Title: NMA2 – Nicotinamide/nicotinic acid mononucleotide adenylyltransferase 2, Saccharomyces cerevisiae [P53204]

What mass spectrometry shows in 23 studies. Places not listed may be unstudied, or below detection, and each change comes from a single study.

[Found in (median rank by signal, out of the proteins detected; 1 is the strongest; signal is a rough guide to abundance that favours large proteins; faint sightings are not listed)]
- colonies  no. 1600 of 2500 (1 study)
- cultured cells  no. 2500 of 4000 (20 studies, middle half 2000 to 2600)

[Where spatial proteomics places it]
- cytosol (UniProt gives nucleus)  yeast cells

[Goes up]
- tunicamycin (4 h) vs untreated, in wild-type Saccharomyces cerevisiae cells grown in SCD medium: 2.1x (n=4)
- tunicamycin (4 h) vs untreated, in rpn4 deletion cells, in wild-type Saccharomyces cerevisiae cells grown in SCD medium: 2.2x (n=4)
- nitrogen limitation (C/N 50) vs carbon limitation, in Saccharomyces cerevisiae chemostat cultures at dilution rate 0.2 per hour: 1.5x (n=2)
- Hsf1 depletion with Msn2/Msn4 deletion vs control strain, at 37 °C for 30 min, in Saccharomyces cerevisiae anchor-away strain cells: 2.5x (n=3)
- 8 mM DTT (2 h) vs untreated, in whole-cell homogenate of Saccharomyces cerevisiae (strain SSY122) cells grown in SCD medium: 1.5x (n=3)
- 2 ug/ml tunicamycin (3 h) vs untreated, in whole-cell homogenate of Saccharomyces cerevisiae (strain SSY122) cells grown in SCD medium: 1.9x (n=3)